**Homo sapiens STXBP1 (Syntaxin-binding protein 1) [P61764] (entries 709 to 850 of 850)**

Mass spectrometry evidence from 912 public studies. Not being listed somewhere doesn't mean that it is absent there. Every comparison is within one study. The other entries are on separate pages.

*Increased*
- day 5 vs day 3 of doxycycline-induced NGN3 differentiation, in human NGN3-inducible iPSC-derived neurons (NGN3m line) differentiated in culture: 1.8-fold (n=3)
- MYLIP knockdown vs non-targeting control, in lysosomes isolated by Lyso-IP from human K562 CRISPRi cells (total lysosomal extract): 2.2-fold (n=3)
- LIN28A shRNA knockdown vs scrambled shRNA, in human imatinib-resistant ImR K562 cells transduced with shRNA: 1.3-fold (n=3)
- day 15 of differentiation vs day 0, wild type, in human LUHMES cells differentiated towards neurons in culture: 9.8-fold (n=3)
- TGF-β1 (10 days) vs untreated, in human MCF10A cells: 1.7-fold (n=2)
- co-culture with neural progenitor cells vs spheroids alone, in human MCF-7 breast cancer cells FACS-sorted from 3D spheroids: 1.4-fold (n=4)
- STARD7 shRNA knockdown vs control shRNA, in human MCF7 breast cancer cells: 2.1-fold (n=3)
- tamoxifen-resistant (TAMR) vs parental, both serum-starved and unstimulated, in human MCF7 breast cancer cells: 2-fold (n=3)
- long-term estrogen-deprived (LTED) cells in their own estrogen-free medium vs parental cells in normal medium, in human MCF7 breast cancer cells: 1.9-fold (n=3)
- tamoxifen-resistant (TAMR) cells with 4-hydroxytamoxifen vs parental cells in normal medium, in human MCF7 breast cancer cells: 1.9-fold (n=3)
- long-term estrogen deprivation vs parental regular medium, in human MCF7 breast cancer cells: 2-fold (n=3)
- palbociclib (7 days) vs DMSO, in serum-containing medium, in human MDA-MB-231 breast cancer cells: 1.6-fold (n=2)
- palbociclib (7 days) vs DMSO, serum-free medium for the last 24 h, in human MDA-MB-231 breast cancer cells: 1.4-fold (n=3)
- MDA-MB-231 triple-negative breast cancer cells vs non-tumorigenic MCF-10A cells, in human MDA-MB-231 breast cancer cells vs human MCF-10A breast epithelial cells: 19-fold (n=9)
- differentiation time point 10 vs time point 1, in human iPSC-derived patterned motor neurons: 6.8-fold (n=2)
- 3D neurosphere culture vs 2D monolayer culture, in iPSC-derived neural stem cells from human donors: 1.6-fold (n=5)
- EZH2 inhibitor vs DMSO, in human OCI-Ly18 diffuse large B cell lymphoma cells: 1.6-fold (n=4)
- DOT1L inhibitor plus EZH2 inhibitor vs DMSO, in human OCI-Ly18 diffuse large B cell lymphoma cells: 1.6-fold (n=4)
- EZH2 inhibitor vs DMSO, in human OCI-Ly7 diffuse large B cell lymphoma cells: 1.8-fold (n=4)
- EZH2 inhibitor vs DMSO, in human OCI-Ly8 diffuse large B cell lymphoma cells: 2-fold (n=4)
- DOT1L inhibitor plus EZH2 inhibitor vs DMSO, in human OCI-Ly8 diffuse large B cell lymphoma cells: 1.7-fold (n=4)
- RMC-7977 (168 h) vs DMSO, in human PANC-1 pancreatic cancer cells: 1.9-fold (n=3)
- CHI3L1 overexpression vs empty vector, in patient-derived glioblastoma cell lines grown as neurospheres: 2.2-fold (n=5)
- 5 uM brequinar (7 days) vs DMSO, in human PaTu-8902 pancreatic cancer cells: 1.6-fold (n=3)
- signet ring carcinoma cells vs non-cancerous epithelial cells, in laser-microdissected cells from formalin-fixed prostate tissue of a patient with signet ring cell carcinoma: 3.1-fold (n=3)
- day 8 vs day 0 of neuronal induction, 2D culture, in human ReNcell neural stem cells differentiated into neurons: 1.5-fold (n=2)
- day 18 vs day 0 of neuronal induction, 2D culture, in human ReNcell neural stem cells differentiated into neurons: 1.8-fold (n=2)
- palbociclib 6 days vs 2 days, in human RPE1 cells arrested in G1 with palbociclib: 1.3-fold (n=3)
- CTCF degradation by IAA (48 h) vs untreated, in human SEM B-cell acute lymphoblastic leukemia cells carrying an auxin-inducible degron on CTCF: 1.5-fold (n=3)
- retinoic acid (7 days) vs vehicle, in human SH-SY5Y neuroblastoma cells: 1.8-fold (n=3)
- differentiated vs undifferentiated, wild type, in human SH-SY5Y neuroblastoma cells: 2.1-fold (n=3)
- retinoic acid in 10% FBS for 6 days vs undifferentiated, in human SH-SY5Y neuroblastoma cells: 1.7-fold (n=3)
- retinoic acid then retinoic acid plus TPA in 10% FBS for 6 days vs undifferentiated, in human SH-SY5Y neuroblastoma cells: 1.5-fold (n=3)
- retinoic acid in 3% FBS for 6 days vs undifferentiated, in human SH-SY5Y neuroblastoma cells: 1.8-fold (n=3)
- retinoic acid then retinoic acid plus TPA in 3% FBS for 6 days vs undifferentiated, in human SH-SY5Y neuroblastoma cells: 1.7-fold (n=3)
- 500 nM decitabine vs untreated, in human SKOV3-IP1 ovarian cancer cells: 2-fold (n=3)
- DOT1L inhibitor plus EZH2 inhibitor vs DMSO, in human SU-DHL-6 diffuse large B cell lymphoma cells: 2.1-fold (n=4)
- MZ1-resistant vs parental, in human SUM159 breast cancer cells: 3-fold (n=4)
- day 60 vs day 40, in intact dorsal forebrain-enriched telencephalic organoids grown from human H9 embryonic stem cells: 1.5-fold (n=3)
- day 90 vs day 60, in intact dorsal forebrain-enriched telencephalic organoids grown from human H9 embryonic stem cells: 1.4-fold (n=3)
- PMA-differentiated M0 macrophages vs undifferentiated THP-1 monocytes, in PMA-differentiated human THP-1 macrophages vs human THP-1 cells: 2.9-fold (n=3)
- temozolomide for 3 days vs untreated, in human U251 glioblastoma cells under continuous temozolomide treatment: 1.5-fold (n=5)
- temozolomide for 6 days vs untreated, in human U251 glioblastoma cells under continuous temozolomide treatment: 1.5-fold (n=5)
- CPSF6 knockdown vs non-silencing control, both at 37 °C, in human U-2 OS osteosarcoma cells: 2-fold (n=4)
- CPSF6 knockdown vs non-silencing control, both at 39 °C, in human U-2 OS osteosarcoma cells: 2.2-fold (n=4)
- aging vs control, in human WI-38 fibroblast cells: 2.2-fold

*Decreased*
- CR-1-31-B (10 nM, 36 h) vs DMSO, in BRAF-inhibitor-resistant human A375R melanoma cells selected with PLX4032: 1.6-fold (n=4)
- MDM2 knockout vs non-targeting control, both infected with SARS-CoV-2, in human A549 lung adenocarcinoma cells expressing ACE2 and H2B-mRFP, infected with SARS-CoV-2: 1.8-fold (n=4)
- influenza A virus infection (18 h) vs mock, in human A549 cells: 1.5-fold (n=3)
- Alzheimer's disease vs age-matched controls, in angular gyrus of human brain, sarkosyl-insoluble fraction: 1.9-fold (n=44)
- c9+FTLD-TDP vs healthy control, in brain tissue from human donors: 1.8-fold (n=10)
- triple-negative breast tumor vs matched adjacent non-tumor tissue, in surgically resected breast tissue from patients with triple-negative breast cancer: 3-fold (n=9)
- COPD patients vs healthy controls, in extracellular vesicles isolated by size-exclusion chromatography from bronchoalveolar lavage fluid of adults: 1.7-fold (n=11)
- development group (neonates and infants) vs children and adults, in brain microvessels isolated from post-mortem human cortex: 2.3-fold (n=10)
- schizophrenia patient-derived vs healthy control-derived, in cerebral organoids (35-40 days in vitro) differentiated from human induced pluripotent stem cells: 1.3-fold (n=8)
- neoplastic parenchyma vs histologically healthy acinar parenchyma, in microdissected parenchymal regions of pancreas from pancreatic ductal adenocarcinoma patients: 6.2-fold (n=9)
- STIL vs FOXJ1-negative epithelium, in laser-microdissected epithelial cells from human fallopian tube lesions and high-grade serous carcinoma: 1.9-fold (n=8)
- invasive carcinoma vs FOXJ1-negative epithelium, in laser-microdissected epithelial cells from human fallopian tube lesions and high-grade serous carcinoma: 2.7-fold (n=6)
- Alzheimer's disease (Braak 4-6) vs non-demented controls (Braak 0-3), in frontal cortex tissue homogenates from human donors: 1.5-fold (n=30)
- cerebral amyloid angiopathy vs non-demented controls (Braak 0-3), in frontal cortex tissue homogenates from human donors: 2.4-fold (n=5)
- NUP58 hypomorphic mutant clones vs empty vector control, both early passage, in human HAP1 cells: 1.4-fold (n=3)
- induced hepatocytes vs iPSCs, both control, in induced hepatocytes differentiated from human iPSCs in culture vs human induced pluripotent stem cells: 1.6-fold (n=5)
- iPSC 201B7 vs parental dermal fibroblasts, in human induced pluripotent stem cells 201B7 vs human dermal fibroblasts HDF1388 in culture: 2.3-fold (n=3)
- JC polyomavirus infection (day 21) vs mock infection, in small extracellular vesicles from the supernatant of human iPSC-derived astrocytes: 1.6-fold (n=4)
- JC polyomavirus infection (day 28) vs mock infection, in small extracellular vesicles from the supernatant of human iPSC-derived astrocytes: 1.7-fold (n=4)
- day 4 of differentiation vs day 0 iPSCs, in human Ff-I01 iPSCs differentiated into hepatocyte-like cells in 2D culture: 1.8-fold (n=2)
- day 7 of differentiation vs day 0 iPSCs, in human Ff-I01 iPSCs differentiated into hepatocyte-like cells in 2D culture: 1.5-fold (n=3)
- day 11 of differentiation vs day 0 iPSCs, in human Ff-I01 iPSCs differentiated into hepatocyte-like cells in 2D culture: 1.8-fold (n=3)
- day 13 of differentiation vs day 0 iPSCs, in human Ff-I01 iPSCs differentiated into hepatocyte-like cells in 2D culture: 2-fold (n=3); this study has 2 more such comparisons
- basal-out suspension culture vs Matrigel culture, both in differentiation medium for 6 days, in human jejunal enteroids derived from adult stem cells: 3.9-fold (n=4)
- apical-out suspension culture vs Matrigel culture, both in differentiation medium for 6 days, in human jejunal enteroids derived from adult stem cells: 5.2-fold (n=4)
- RNF19B activation vs non-targeting control, both after CTL019 CAR-T cells, in human JeKo-1 mantle cell lymphoma cells with CRISPR activation: 1.6-fold (n=3)
- chronic BRAF-inhibitor resistant vs parental, both DMSO-treated, in human K029A melanoma cells: 9.9-fold (n=3)
- ATP6V1E1 knockdown vs non-targeting control, in lysosomes isolated by Lyso-IP from human K562 CRISPRi cells (total lysosomal extract): 1.5-fold (n=3)
- differentiation day 4 (96 h) vs proliferating myoblasts (day -1), in immortalized human KM155C25 skeletal muscle satellite cells: 1.3-fold (n=3)
- lung tumor vs normal tumor-adjacent tissue, in lung tissue of non-small cell lung cancer patients: 2.2-fold (n=25)
- IGF1 supplementation vs none, day 3 of differentiation, in primary human myotubes differentiated in culture from skeletal muscle myoblasts in serum-free medium: 1.8-fold (n=4)
- IGF1 supplementation vs none, day 5 of differentiation, in primary human myotubes differentiated in culture from skeletal muscle myoblasts in serum-free medium: 1.8-fold (n=4)
- synovial sarcoma vs undifferentiated pleomorphic sarcoma, in formalin-fixed paraffin-embedded soft tissue sarcoma tumours from patients: 1.8-fold (n=8)
- 4 days vs 0 min of differentiation, in human pluripotent stem cells differentiating into cerebral organoids: 1.5-fold (n=4)
- 40 nM bis-HTE-dd-cGAMP for 18 h vs untreated, in human THP-1 monocytic cells: 1.5-fold (n=4)
- MVA infection (12 h) vs mock-infected (12 h), in PMA-differentiated human THP-1 macrophages: 1.4-fold (n=2)
- MVA infection with cytosine arabinoside (12 h) vs mock-infected (12 h), in PMA-differentiated human THP-1 macrophages: 1.4-fold (n=2)
- 32 °C vs 37 °C in CPSF6 knockdown cells, in human U-2 OS osteosarcoma cells: 1.5-fold (n=4)
- etoposide-resistant WERI-ETOR vs parental WERI-RB1, in human WERI-RB1 retinoblastoma cells: 1.6-fold (n=5)

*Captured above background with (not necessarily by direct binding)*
- wild-type GCase pull-down vs empty vector control, in anti-FLAG pull-downs from human Flp-In T-REx HEK293 cells inducibly expressing V5-FLAG-tagged GCase or empty vector: 4-fold (n=2)
- EPHB6-BirA*-FLAG pull-down vs YFP-BirA*-FLAG control, in streptavidin pull-downs from human Flp-In T-REx HEK293 cells expressing BirA* fusion proteins, treated with tetracycline and biotin: 6.8-fold (n=3)
- TwinStrep-AMPK alpha1 pull-down vs vector control pull-down, in Strep affinity pull-downs from human HEK293T cells: quantified only in AMPK alpha1 bait (n=3)
- lysosomal APEX2 (LAMP1) vs cytosolic APEX2 (NES), in streptavidin pull-downs of APEX2-biotinylated proteins from human HEK293T cells: 6.2-fold (n=3)
- late endosome/lysosome APEX2 (LAMTOR1) vs cytosolic APEX2 (NES), in streptavidin pull-downs of APEX2-biotinylated proteins from human HEK293T cells: 5.1-fold (n=3)
- EPHA2-BirA*-FLAG BioID vs YFP-BirA*-FLAG control, in streptavidin pull-downs from human HEK293 T-REx cells expressing BirA*-FLAG fusions, induced with tetracycline and treated with biotin: 6.2-fold (n=3)
- Rab27a-APEX2 pull-down vs NES-APEX2 pull-down, in streptavidin pull-downs of biotinylated proteins from human umbilical vein endothelial cells (HUVEC): 8.7-fold (n=3)
- Rab3b-APEX2 pull-down vs NES-APEX2 pull-down, in streptavidin pull-downs of biotinylated proteins from human umbilical vein endothelial cells (HUVEC): 13-fold (n=3)

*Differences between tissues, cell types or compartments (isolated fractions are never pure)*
- late vs early endosomes, infected without amphotericin B, in Homo sapiens A549 cells: 2.1-fold higher (n=3)
- primary adipocytes vs stromal vascular fraction, in Homo sapiens: 4.1-fold higher (n=7)
- density fraction 4 (endo-lysosomal-enriched EVs) vs fraction 1 (plasma membrane-enriched EVs), in extracellular vesicles isolated by density gradient from postmortem brain tissue of individuals with Alzheimer's disease: 2-fold higher (n=8)
- density fraction 7 (mitochondria-enriched EVs) vs fraction 4 (endo-lysosomal-enriched EVs), in extracellular vesicles isolated by density gradient from postmortem brain tissue of individuals with Alzheimer's disease: 1.6-fold lower (n=8)
- immune-enriched vs tumor-enriched cellular neighborhood, in archival FFPE triple-negative breast cancer tissue, laser-microdissected cellular neighborhoods: 3-fold lower (n=4)
- artery vs adjacent parenchyma, non-demented control, in Homo sapiens: 3.6-fold lower (n=4)
- isolated cerebral vessels vs bulk cortical tissue, in cortical brain tissue of healthy adult humans: 7.3-fold lower (n=4)
- cortical plate vs ventricular zone, in microdissected layers of human developing neocortex: 11-fold higher (n=4, technical repeats)
- FOXJ1-positive vs FOXJ1-negative epithelium, in laser-microdissected epithelial cells from human fallopian tube lesions and high-grade serous carcinoma: 1.6-fold higher (n=25)
- fibroblastic foci vs IPF alveoli, in laser-capture microdissected formalin-fixed lung tissue from humans: 1.9-fold higher (n=12)
- fibroblasts vs iPSCs, in Homo sapiens: 1.7-fold higher (n=3)
- foreskin fibroblasts vs HS980 embryonic stem cells, in Homo sapiens: 2-fold higher (n=3)
- nuclear vs cytoplasmic fraction, mock-infected, in Homo sapiens foreskin fibroblasts: 1.5-fold lower (n=3)
- plasma membrane vs crude membrane in HBMEC/ciB cells, in Homo sapiens HBMEC/ciB cells: 1.5-fold higher (n=3)
- plasma membrane vs crude membrane in hCMEC/D3 cells, in Homo sapiens hCMEC/D3 cells: 1.6-fold higher (n=3)
- nuclear fraction vs cytoplasmic fraction, in Homo sapiens HEK293F cells: 2.6-fold lower (n=4)
- microsomes vs cell lysate, in human HEK293T cells expressing cleavable epitope-tagged REEP5: 1.5-fold higher (n=3)
- microsomes vs cell lysate, in human HEK293T cells expressing cleavable epitope-tagged SEC61b: 1.6-fold higher (n=3)
- hepatic stellate cells vs hepatocytes, in Homo sapiens: quantified only in Stellate cells (n=3)
- HepG2 cells vs PH5CH hepatocytes, in Homo sapiens: 7.2-fold lower (n=3)
- HUVECs vs iPSCs, in Homo sapiens: 1.9-fold higher (n=3)
- hiPS cells vs HEK293 cells, both carrying inducible KRAB-dCas9, in Homo sapiens: 2.6-fold lower (n=3)
- KURAMOCHI vs OVSAHO cells, in Homo sapiens: 1.9-fold higher (n=6)
- KURAMOCHI vs NIHOVCAR3 cells, in Homo sapiens: 2.6-fold higher (n=6)
- KURAMOCHI vs CAOV3 cells, in Homo sapiens: 1.7-fold higher (n=6)
- MoVes vs small EVs, in extracellular vesicles from human MDA-MB-231 breast cancer cells: 2.7-fold lower (n=3)
- hSYN1::dTomato+ neurons vs SOX2::EGFP+ progenitors at day 40, in Homo sapiens: 2.5-fold higher (n=3)
- hSYN1::dTomato+ neurons vs SOX2::EGFP+ progenitors at day 60, in Homo sapiens: 2.1-fold higher (n=3)
- hSYN1::dTomato+ neurons vs SOX2::EGFP+ progenitors at day 90, in Homo sapiens: 1.8-fold higher (n=3)
- hSYN1::dTomato+ neurons vs SOX2::EGFP+ progenitors at day 120, in Homo sapiens: 2.2-fold higher (n=3)
- islets vs exocrine tissue, non-pregnant, in Homo sapiens: 11-fold higher (n=6)
- RKO cells vs iPSCs, in Homo sapiens: 1.8-fold higher (n=3)
- skull vs pelvis, in Homo sapiens: 2.7-fold higher (n=15)
- skull vs vertebra, in Homo sapiens: 3.4-fold higher (n=15)
- tumor cell compartment vs stroma compartment, primary tumor, in Homo sapiens: 9-fold higher (n=12)
- spinal cord vs cerebral cortex, in formalin-fixed paraffin-embedded mid-gestation human fetal brain tissue (14-16 gestational weeks): 3.5-fold higher (n=6)
- subacromial bursa vs supraspinatus tendon, in Homo sapiens: 1.5-fold higher (n=7)
- small extracellular vesicles vs cell lysate, in human SW480 colorectal cancer cells: quantified only in SW480 sEV (n=3)
- large extracellular vesicles vs cell lysate, in human SW480 colorectal cancer cells: quantified only in SW480 lEV (n=3)
- small membrane-bound remnants vs cell lysate, in human SW480 colorectal cancer cells: quantified only in SW480 sMB-R (n=3)
- small extracellular vesicles vs cell lysate, in human SW620 colorectal cancer cells: quantified only in SW620 sEV (n=3)
- large extracellular vesicles vs cell lysate, in human SW620 colorectal cancer cells: quantified only in SW620 lEV (n=3)
- small membrane-bound remnants vs cell lysate, in human SW620 colorectal cancer cells: quantified only in SW620 sMB-R (n=3)
- extracellular vesicles vs whole cell lysate, in Homo sapiens trophectoderm stem cells: 11-fold higher (n=6)
- whole adipose tissue vs stromal vascular fraction, in Homo sapiens: 3.3-fold higher (n=7)
- purified myelin vs white matter homogenate, in Homo sapiens white matter: 1.5-fold higher (n=2)
- white matter vs cortex in control brain, in laser-microdissected formalin-fixed post-mortem human brain tissue: 2.3-fold lower (n=3)

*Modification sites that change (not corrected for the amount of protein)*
- S594 phosphorylation (P61764): USP7 inhibitor (4 h) vs untreated, in human retinal pigment epithelial cells: 1.5-fold higher (n=2)
- Y473 phosphotyrosine (P61764): ETC-159 (56 h) vs vehicle, in orthotopic xenograft tumours of human HPAF-II pancreatic cancer cells in NSG mice: 1.6-fold higher (n=5)